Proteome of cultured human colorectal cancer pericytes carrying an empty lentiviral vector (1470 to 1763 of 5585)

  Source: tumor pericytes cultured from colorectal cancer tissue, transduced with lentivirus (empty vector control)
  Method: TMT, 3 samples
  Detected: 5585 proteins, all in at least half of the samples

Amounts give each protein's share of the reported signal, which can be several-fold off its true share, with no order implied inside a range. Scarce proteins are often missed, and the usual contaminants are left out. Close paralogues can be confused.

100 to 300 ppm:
  ARL6IP5
  ARPC5
  BCCIP
  BOLA2
  CARHSP1
  CAST
  CD9
  CORO1B
  CSTF1
  CTNNB1
  DDX10
  DIMT1
  EEF1E1
  EIF1AX
  GOLM1
  HMGB2
  IFI44L
  IL6ST
  INTS14
  KDM1A
  KLC2
  MRPS2
  NDUFA9
  NEXN
  NIT2
  NMT1
  NRDC
  NUP188
  OXCT1
  PAK1IP1
  PAPSS1
  PCYOX1
  PDLIM4
  PFDN6
  PGM2
  PICALM
  RFC4
  RNF40
  RRS1
  S100A13
  SEPTIN10
  SUMO1
  SWAP70
  TAP1
  TBCB
  TIMM21
  TRNT1
  TSR1
  URB2
  UTP15
  VAMP3
  VAPB

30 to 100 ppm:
  ABCC4
  ACAA2
  ACOT9
  AGK
  AK1
  AKR1A1
  AKT1S1
  ALDH6A1
  AP1M1
  APEH
  ARF6
  ARHGAP1
  ARHGEF1
  ATG9A
  ATP6V0D1
  BAG6
  BID
  BLMH
  CAPG
  CBX5
  CCDC124
  CDC27
  CDK11B
  CDK4
  CDK7
  CELF1
  CERS2
  CHMP4B
  CLINT1
  CLNS1A
  CMPK1
  CMTR1
  COPS3
  COPS6
  CPD
  CPNE1
  CPPED1
  CPSF1
  CSNK1A1
  CSNK2A2
  CUL3
  CUL4A
  CYB5A
  DAZAP1
  DDX39A
  DDX50
  DHX29
  DIABLO
  DIAPH2
  DNAJB11
  DNAJC11
  DNTTIP2
  DPM1
  DPP9
  DYNC1LI2
  ECH1
  EIF1
  EIF2B1
  EIF2B2
  EIF4A2
  ELAC2
  EXOC2
  EXOC4
  EXOSC2
  EXOSC4
  FAF1
  FAM98A
  FASTKD2
  FIBP
  FKBP11
  FKBP2
  GAA
  GATB
  GBF1
  GCLC
  GDI1
  GEMIN4
  GMDS
  GNAS
  GNE
  GNPNAT1
  GNS
  GTF3C5
  HACD3
  HAT1
  HCFC1
  HDGFL2
  HGS
  HIBADH
  HSP90AB4P
  HSPA4L
  HSPBP1
  IDI1
  IFI44
  IFT172
  INTS13
  JPT1
  KDM3B
  KIF4A
  KPNA3
  KPNA6
  KRT7
  LRRC40
  LRRFIP1
  LSM14A
  LSM2
  LSM4
  LSM7
  LSS
  LUZP1
  MAGED2
  MAN2A1
  METAP1
  MLEC
  MON2
  MRE11
  MRPL22
  MRPL37
  MRPS34
  MRPS7
  MT-CO2
  MTCH1
  MTHFD1L
  MYADM
  MYG1
  NAE1
  NCSTN
  NDUFS1
  NDUFS3
  NIP7
  NOC3L
  NOL10
  NPC1
  NPC2
  NPLOC4
  NUCB2
  NUP62
  NUP88
  OCIAD1
  OXSR1
  PAF1
  PARP14
  PC
  PDCD10
  PDCD6
  PDE12
  PDGFRA
  PDLIM7
  PEPD
  PFN2
  PIK3C2A
  PKD2
  PLAT
  PLGRKT
  PLP2
  PLRG1
  PMM2
  POLR1E
  PPME1
  PPP1R12A
  PPWD1
  PRKRA
  PSMG1
  PTCD3
  PUS7
  PWP2
  PXDN
  QDPR
  QKI
  RAB13
  RAB21
  RAB27A
  RANBP3
  RAVER1
  RBM26
  REEP5
  RFC3
  RFC5
  RIC8A
  RPA3
  RPF2
  RPRD1B
  RRP1
  SAFB
  SEC11A
  SIGMAR1
  SKIC2
  SKIC8
  SLC35B2
  SLC38A2
  SLC4A7
  SLFN11
  SLK
  SLTM
  SMG6
  SNX1
  SNX3
  SPRY4
  SPTLC1
  STARD9
  STK26
  SUPT5H
  SURF4
  SYAP1
  TAPBP
  TBC1D2
  TBL1XR1
  TBL2
  TCEA1
  TFAM
  TIMM50
  TMED2
  TMED5
  TMED7
  TMEM109
  TMOD3
  TOP2B
  TPX2
  TRA2B
  TRAPPC3
  TRIO
  TRMT6
  TXNDC17
  U2AF1L5
  UBE2D2
  UBE2H
  UBE2I
  UBE3C
  UBE4B
  UBQLN1
  UBTF
  UQCR10
  USP10
  UTP6
  VRK1
  WASHC5
  WDR18
  WDR4
  YAP1
  ZCCHC9
  ZNF207
  ZNF326